Title: BT_4244 – Peptidase M60 domain-containing protein, Bacteroides thetaiotaomicron [Q89ZX7]

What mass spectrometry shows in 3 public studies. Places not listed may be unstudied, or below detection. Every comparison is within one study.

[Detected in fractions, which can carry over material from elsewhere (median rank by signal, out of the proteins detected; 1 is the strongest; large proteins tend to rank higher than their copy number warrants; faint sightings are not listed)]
  cultured cells, outer membrane vesicles [no. 140 of 760 (1 study)]

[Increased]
  mucin vs glucose as sole carbon source [Bacteroides thetaiotaomicron VPI-5482 cultures in minimal medium]: quantified only in Mucin (n=3)
  rokA (glucokinase) deletion vs wild type [whole cells of Bacteroides thetaiotaomicron VPI-5482]: 21× (n=5)
  rokA deletion in ppGpp0 background vs ppGpp0 alone [whole cells of Bacteroides thetaiotaomicron VPI-5482]: 18× (n=6)

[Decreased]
  glucose-6-phosphate dehydrogenase (BT1221) deletion vs wild type [outer membrane vesicles from cultures of Bacteroides thetaiotaomicron VPI-5482]: 7× (n=5)
  ppGpp0 in rokA deletion vs rokA deletion alone [whole cells of Bacteroides thetaiotaomicron VPI-5482]: 1.9× (n=5)